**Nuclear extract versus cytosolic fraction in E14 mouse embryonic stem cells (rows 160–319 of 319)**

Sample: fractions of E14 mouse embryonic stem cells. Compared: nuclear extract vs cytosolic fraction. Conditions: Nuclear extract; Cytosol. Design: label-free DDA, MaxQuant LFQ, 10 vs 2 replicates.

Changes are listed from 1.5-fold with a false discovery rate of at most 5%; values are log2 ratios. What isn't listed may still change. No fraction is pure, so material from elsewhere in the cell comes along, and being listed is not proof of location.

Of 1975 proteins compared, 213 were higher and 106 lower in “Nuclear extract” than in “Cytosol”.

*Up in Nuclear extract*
gene	log2 ratio	q
Rcc1	+3.1	0.02
Ccnb1	+3.1	0.03
Rbbp5	+3.1	0.04
Cherp	+3.1	0.05
Mta1	+3.1	0.02
Thoc2	+3.0	0.03
Fbl	+3.0	0.04
Sin3a	+2.9	0.04
Gatad2b	+2.9	0.03
Kif2a	+2.9	0.03
Hnrnpl	+2.9	0.03
Pawr	+2.8	0.04
Thoc1	+2.8	0.04
Erh	+2.7	0.05
Snrpc	+2.7	0.04
Eed	+2.7	0.03
Pds5a	+2.7	0.05
Gar1	+2.7	0.04
Smu1	+2.7	0.03
Ddx46	+2.7	0.03
Sap18	+2.6	0.03
Hnrnpa2b1	+2.6	0.04
Cpsf1	+2.6	0.03
Rbm25	+2.6	0.04
Cstf1	+2.5	0.03
Rcc2	+2.5	0.04
Ddx21	+2.5	0.05
Snrnp70	+2.5	0.03
Rnps1	+2.5	0.05
Prc1	+2.5	0.05
Sfpq	+2.5	0.03
Hnrnpa3	+2.5	0.04
Urb1	+2.4	0.04
Sptbn1	+2.4	0.03
Parp1	+2.4	0.04
Polr1a	+2.4	0.03
Zc3h13	+2.3	0.05
Matr3	+2.3	0.05
Rbmxl1	+2.3	0.04
Sptan1	+2.3	0.04
Ik	+2.3	0.03
Ddx47	+2.3	0.04
Nono	+2.2	0.05
Ddx49	+2.2	0.05
Hnrnpa1	+2.2	0.05
Wbp11	+2.2	0.03
Znf207	+2.2	0.04
Phf5a	+2.2	0.04
Elavl1	+2.2	0.04
Zc3h11a	+2.2	0.04
Rbbp6	+2.1	0.04
Cpsf6	+2.1	0.04
Srfbp1	+2.1	0.03
Rrp9	+2.1	0.04
Mbd3	+2.1	0.05
Aqr	+2.1	0.04
Hpf1	+2.1	0.05
Rbm17	+2.1	0.05
Hnrnpdl	+2.1	0.04
Tcerg1	+2.1	0.04
Fip1l1	+2.1	0.04
Hnrnpc	+2.1	0.04
Dkc1	+2.1	0.05
Dock6	+2.1	0.03
Mta3	+2.1	0.03
Pspc1	+2.1	0.03
Snrnp40	+2.1	0.04
Polr1e	+2.1	0.05
Raly	+2.1	0.04
Sarnp	+2.0	0.04
Sf3b6	+2.0	0.04
Tardbp	+2.0	0.03
U2af2	+2.0	0.03
Usp39	+2.0	0.04
Hdgfl2	+2.0	0.03
Snrpa	+2.0	0.05
Snrpd1	+2.0	0.04
Mta2	+2.0	0.03
Snrpf	+1.9	0.05
Polr1g	+1.9	0.03
Tial1	+1.9	0.04
Fus	+1.9	0.04
Hnrnpa0	+1.9	0.04
Cstf2	+1.9	0.05
Sf3b1	+1.9	0.05
Trip12	+1.9	0.04
Nudt21	+1.9	0.04
Prpf19	+1.8	0.04
Smc3	+1.8	0.05
Bub3	+1.8	0.04
Polr1b	+1.8	0.04
Ilf3	+1.8	0.04
Bud31	+1.8	0.04
Cwc15	+1.8	0.05
Sf3a1	+1.8	0.05
Prpf8	+1.8	0.04
Sf3a3	+1.7	0.05
Hdac1	+1.7	0.04
Rbm26	+1.7	0.05
Ppwd1	+1.7	0.03
Plrg1	+1.7	0.04
Cpsf2	+1.6	0.05
Pak1ip1	+1.6	0.04
Pqbp1	+1.6	0.05
Hdac2	+1.6	0.04
Abcf1	+1.5	0.04
Hnrnph1	+1.5	0.05
Cdc5l	+1.4	0.04
Tcea3	+1.4	0.05

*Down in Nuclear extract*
gene name	log2 ratio	q
Lta4h	-2.6	0.04
Tubb4b	-2.6	0.03
Cmpk1	-2.6	0.05
Isyna1	-2.6	0.03
Ddi2	-2.6	0.03
Pak2	-2.6	0.03
Uba3	-2.6	0.03
Ptpa	-2.6	0.04
Atox1	-2.6	0.03
Acat2	-2.5	0.03
Thop1	-2.5	0.04
Pgd	-2.5	0.05
Mat2b	-2.4	0.04
Pgls	-2.4	0.04
Map2k1	-2.4	0.05
Ciapin1	-2.4	0.04
Tubb5	-2.4	0.04
Pfdn1	-2.3	0.05
Aldh9a1	-2.3	0.04
Glo1	-2.3	0.04
Ube2m	-2.3	0.04
Peg10	-2.2	0.05
Impdh2	-2.2	0.04
Drg2	-2.2	0.04
Nub1	-2.2	0.04
Nans	-2.2	0.03
Vcl	-2.2	0.04
Txndc17	-2.2	0.05
Uba2	-2.1	0.04
Hmbs	-2.1	0.05
Pus7	-2.1	0.04
Prep	-2.1	0.04
Ube2k	-2.1	0.04
Gclm	-2.1	0.05
Glod4	-2.1	0.04
Ttc1	-2.1	0.04
Cyrib	-2.1	0.04
Dpp3	-2.0	0.04
Ak1	-2.0	0.04
Usp5	-2.0	0.04
Rars1	-2.0	0.05
Esd	-2.0	0.05
Pfas	-1.9	0.04
Dnpep	-1.9	0.04
Hspbp1	-1.8	0.05
Atxn10	-1.8	0.04
Tpd52	-1.8	0.05
Kars1	-1.7	0.04
Ppm1a	-1.7	0.05
Igbp1	-1.6	0.04
Ola1	-1.5	0.04